== pyk – Pyruvate kinase in Campylobacter jejuni ==

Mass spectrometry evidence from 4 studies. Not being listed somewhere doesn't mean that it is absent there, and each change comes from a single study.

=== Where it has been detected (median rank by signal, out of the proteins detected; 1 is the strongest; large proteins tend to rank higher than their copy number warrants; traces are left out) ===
cultured cells [no. 66 of 1100 (2 studies, 54 to 77)]
cultured cells (Campylobacter jejuni with Lactococcus lactis) [no. 56 of 170 (1 study)]

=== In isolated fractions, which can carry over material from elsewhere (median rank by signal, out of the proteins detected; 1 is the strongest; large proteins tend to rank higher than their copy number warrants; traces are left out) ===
cultured cells, periplasm [no. 37 of 330 (1 study)]